Mus musculus Q91Z58, Uncharacterized protein C6orf132 homolog

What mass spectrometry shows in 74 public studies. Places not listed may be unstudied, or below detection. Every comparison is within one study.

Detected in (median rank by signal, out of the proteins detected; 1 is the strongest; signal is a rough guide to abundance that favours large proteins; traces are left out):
• fetal liver HSPCs; no. 240 of 3800 (1 study)
• RAW264.7 cells (Mus musculus with Streptococcus suis); no. 610 of 2800 (1 study)
• tear fluid; no. 740 of 1300 (2 studies, 730 to 740)
• cornea; no. 770 of 1100 (1 study)
• pancreatic cancer organoids; no. 1800 of 5100 (1 study)
• colon epithelial cells; no. 2100 of 5800 (4 studies, 1100 to 3100)
• saliva; no. 1500 of 2700 (1 study)
• hepatocytes; no. 2500 of 6600 (3 studies, 1500 to 2900)
• alveolar type 2 cells; no. 2000 of 3700 (1 study)
• mIMCD3 cells; no. 2500 of 5400 (1 study)
• stomach; no. 3100 of 7700 (3 studies, 780 to 4900)
• liver; no. 2900 of 6000 (25 studies, middle half 2400 to 3300)
• intestine; no. 3400 of 7800 (2 studies, 2300 to 4400)
• KP-1 cells; no. 2400 of 3600 (1 study)
• KPK cells; no. 2500 of 3700 (1 study)
• intestinal organoids; no. 2800 of 4600 (1 study)
• blastocyst; no. 3000 of 5200 (2 studies, 2000 to 3900)
• colon epithelium (Mus musculus with Citrobacter rodentium); no. 3700 of 6300 (1 study)
• kidney; no. 4400 of 9200 (2 studies, 4100 to 4800)
• pancreatic cancer cells; no. 3900 of 7100 (1 study)
• small intestine; no. 3400 of 5200 (1 study)
• posterior presomitic mesoderm; no. 4200 of 7800 (1 study)
• colon; no. 3800 of 6100 (2 studies, 3100 to 4400)
• LM3 cells; no. 3600 of 5800 (1 study)
• lung tumor; no. 3600 of 5500 (1 study)
• podocytes; no. 4400 of 7400 (1 study)
• intestinal epithelial cells; no. 4400 of 7300 (1 study)
• kidney tubules; no. 4300 of 6600 (1 study)
• lung; no. 4300 of 6600 (9 studies, middle half 3300 to 4500)
• somites; no. 4800 of 7800 (1 study)
• large intestine; no. 4800 of 7300 (1 study)
• brain; no. 5900 of 11000 (1 study)
• hepatoma cells; no. 5400 of 8600 (1 study)
• anterior presomitic mesoderm; no. 5200 of 7800 (1 study)

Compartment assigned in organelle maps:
• plasma membrane; liver

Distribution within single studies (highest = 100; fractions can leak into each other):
• liver 100, kidney 60, brain 27

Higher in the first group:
• mTOR inhibitor (5 days) vs normal E4.5 [single pre-implantation mouse embryos]: 2x (n=4)
• wild-type C. rodentium-attached cells (6 dpi) vs uninfected [EpCAM+ colonic epithelial cells sorted from distal colon of C57BL/6 mice]: 1.6x (n=3)
• CRM12 C. rodentium-attached cells (6 dpi) vs uninfected [EpCAM+ colonic epithelial cells sorted from distal colon of C57BL/6 mice]: 1.4x (n=3)
• C. rodentium-attached vs non-attached cells, wild-type infection at 6 dpi [EpCAM+ colonic epithelial cells sorted from distal colon of C57BL/6 mice]: 1.4x (n=3)
• wild-type Citrobacter rodentium infection vs uninfected [intestinal epithelial cells isolated from the colon of mice]: 1.8x (n=2)
• NPLC0393 vs no NPLC0393, both with CCl4 [liver of male C57BL/6 mice]: 1.4x (n=3)
• hepatocyte Tsc1 knockout vs wild type [livers of adult female mice after 24 h fasting]: 1.3x (n=4)

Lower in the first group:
• differentiated enterocyte-like state (Wnt inhibition with IWP-2) vs crypt-like state (Wnt stimulation with CHIR99021) [mini-gut organoids grown from mouse Lgr5+ intestinal stem cells in Matrigel]: 1.7x (n=3)
• differentiated (Wnt inhibition, IWP-2) vs crypt-like (Wnt stimulation, CHIR99021) [mini-gut organoids grown in Matrigel from mouse Lgr5+ intestinal stem cells]: 1.7x (n=3)
• CCl4 vs olive oil control [liver of male C57BL/6 mice]: 1.4x (n=3)
• bleomycin-induced fibrosis at day 28 vs healthy day 0 [lung tissue of mice]: 1.8x (n=4)
• 24 h 2D culture of primary hepatocytes vs whole liver [primary hepatocytes isolated from liver of adult male C57BL/6NTac mice and 2D-cultured vs liver of adult male C57BL/6NTac mice]: 2.5x (n=8)
• corneal abrasion (18 h) vs basal, in Pax6+/+ mice [tears of adult female mice]: 1.7x (n=5)
• corneal abrasion (18 h) vs basal, in Pax6+/+ mice [tears of adult male mice]: 1.7x (n=5)
• corneal abrasion (18 h) vs basal, in Pax6+/- mutant mice [tears of adult male mice]: 2x (n=5)

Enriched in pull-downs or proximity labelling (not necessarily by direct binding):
• IRSp53-GFP pull-down vs GFP alone, both untreated [anti-GFP pull-downs from mouse CAD cells]: quantified only in IRSp53 untreated (n=5)
• GR ChIP vs IgG ChIP, high-fat diet [anti-GR chromatin pull-downs from liver of mice on a high-fat diet vs anti-IgG chromatin pull-downs from liver of mice on a high-fat diet]: quantified only in HF GR (n=3)
• TRF2 ChIP vs IgG ChIP [ChIP pull-downs of crosslinked chromatin from mouse liver]: 6.8x (n=4)
• CLOCK pull-down vs IgG control, ZT7 [chromatin immunoprecipitates from formaldehyde-crosslinked liver of C57BL/6N mice]: quantified only in CLOCK ZT7 (n=4)
• GST-Zfp697 pull-down vs GST alone [GST pull-downs from nuclear extracts of livers of adult male C57BL/6N mice]: quantified only in GST-Zfp697 (n=3)

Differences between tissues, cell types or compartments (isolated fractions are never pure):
• kidney vs brain [Mus musculus]: 2.2x higher (n=2)
• kidney vs liver, ZT4 [Mus musculus nuclear extract]: 1.8x lower (n=3)
• kidney vs liver, ZT7 [Mus musculus nuclear extract]: 2.4x lower (n=3)
• kidney vs liver, ZT10 [Mus musculus nuclear extract]: 1.7x lower (n=3)
• liver vs brain [Mus musculus]: 3.7x higher (n=2)

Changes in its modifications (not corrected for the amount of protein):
• S368 phosphorylation (Q91Z58): long-acting glucagon analogue vs vehicle, chow diet [liver of mice]: 2x lower (n=4)
• S368 phosphorylation (Q91Z58): p38a deletion (4-hydroxytamoxifen) vs ethanol vehicle [mouse mammary tumour cells with a conditional p38a (Mapk14) allele, SILAC-labelled cultures, phosphopeptide-enriched]: 1.5x higher (n=7)
• S433 phosphorylation (Q91Z58): 72 h of epiblast-like cell induction vs untreated [mouse embryonic stem cells (E14TG2a) differentiated towards epiblast-like cells]: 4.8x higher (n=4)
• S433 phosphorylation (Q91Z58): long-acting glucagon analogue vs vehicle, chow diet [liver of mice]: 2.1x lower (n=4)
• Y1159 phosphotyrosine (Q91Z58): Fgfr2 lacking exon 18 vs full-length Fgfr2 [mouse NMuMG mammary epithelial cells stably expressing the indicated construct]: 3.7x higher (n=3)